== 6-Oxolithocholic acid ==

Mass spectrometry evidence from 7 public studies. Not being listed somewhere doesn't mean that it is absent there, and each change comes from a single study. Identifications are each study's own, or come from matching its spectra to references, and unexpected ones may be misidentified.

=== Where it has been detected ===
- feces (Homo sapiens)  2 studies
- colon contents (Mus musculus)  2 studies
- cecal contents (Mus musculus)  2 studies
- colon mucosa (Mus musculus)  1 study
- stomach contents (Mus musculus)  1 study
- proximal small intestine contents (Mus musculus)  1 study
- mid small intestine contents (Mus musculus)  1 study
- distal small intestine contents (Mus musculus)  1 study
- right ventricle (Rattus norvegicus)  1 study
- blood plasma (Rattus norvegicus)  1 study

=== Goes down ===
- amoxicillin vs vehicle [luminal contents of the cecum of C57BL/6 mice]: 190x (n=6)
- amoxicillin vs vehicle [luminal contents of the colon of C57BL/6 mice]: 58x (n=5)
- amoxicillin vs vehicle [luminal contents of the distal small intestine of C57BL/6 mice]: 140x (n=6)
- amoxicillin vs vehicle [luminal contents of the mid small intestine of C57BL/6 mice]: 57x (n=6)
- amoxicillin vs vehicle [luminal contents of the proximal small intestine of C57BL/6 mice]: 48x (n=6)